# Trypanosoma brucei Tb927.1.3950, alanine aminotransferase

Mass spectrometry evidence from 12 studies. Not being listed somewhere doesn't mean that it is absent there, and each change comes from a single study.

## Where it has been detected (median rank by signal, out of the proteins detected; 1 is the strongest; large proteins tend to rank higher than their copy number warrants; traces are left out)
- bloodstream-form parasites (Trypanosoma brucei brucei with Mus musculus)  #130 of 5300 (1 study)
- cultured cells  #200 of 3500 (7 studies, 81 to 840)
- bloodstream form  #220 of 3900 (1 study)

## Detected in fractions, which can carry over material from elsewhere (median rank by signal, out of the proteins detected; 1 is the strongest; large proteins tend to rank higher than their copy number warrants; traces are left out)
- cultured cells, mitochondria-enriched fraction  #220 of 3000 (2 studies, 150 to 290)

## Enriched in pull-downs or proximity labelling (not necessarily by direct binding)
- PABP1-TurboID pull-down vs untagged wild-type control [streptavidin pull-downs of biotinylated proteins from Trypanosoma brucei bloodstream-form cells]: quantified only in PABP1 bait (n=3)
- CARP3-BirA* proximity labelling vs control [streptavidin pull-downs from Trypanosoma brucei bloodstream forms]: 7.2× (n=3)